# Rattus norvegicus RT1-M3-1 (RT1 class Ib, locus M3, gene 1)

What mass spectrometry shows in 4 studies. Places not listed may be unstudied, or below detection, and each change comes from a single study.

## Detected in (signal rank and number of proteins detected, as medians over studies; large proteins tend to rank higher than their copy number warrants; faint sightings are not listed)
- cultured neuronal cells	rank 4200 of 6300 (1 study)
- INS-1E cells	rank 6400 of 10000 (1 study)

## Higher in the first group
- cerebral arteries of spontaneously hypertensive rats vs cerebral arteries of Wistar Kyoto rats; spontaneously hypertensive vs normotensive Wistar Kyoto rats at 30 weeks: 2.1x (n=4)

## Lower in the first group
- angiotumoroids of primary rat breast tumor cells co-cultured with adipose-derived microvascular fragments in low-attachment culture vs spheroids of rat adipose-derived microvascular fragments grown in low-attachment culture; angiotumoroid (tumor cells plus microvascular fragments) vs microvascular fragment spheroid: 2.2x (n=4)

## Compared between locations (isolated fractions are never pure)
- Rattus norvegicus INS-1E cells; membrane fraction vs total lysate: 2.4x higher (n=3)